**Arabidopsis thaliana SWIB4 – At3g03590**

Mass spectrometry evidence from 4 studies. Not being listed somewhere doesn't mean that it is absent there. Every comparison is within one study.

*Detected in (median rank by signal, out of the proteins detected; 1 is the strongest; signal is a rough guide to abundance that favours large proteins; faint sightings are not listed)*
seed; #950 of 7800 (1 study)
whole plant; #2900 of 10000 (1 study)
seedling; #4200 of 6800 (1 study)

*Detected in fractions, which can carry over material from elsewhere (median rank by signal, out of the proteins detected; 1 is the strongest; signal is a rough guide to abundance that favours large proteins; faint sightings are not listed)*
seed, polysomes; #690 of 5300 (1 study)
seed, monosomes; #990 of 6300 (1 study)

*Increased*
seeds of Arabidopsis thaliana accession Cvi-0 vs seeds of Arabidopsis thaliana accession Col-0 | Cvi-0 vs Col-0, imbibed seeds, polysomal fraction | 3× (n=3)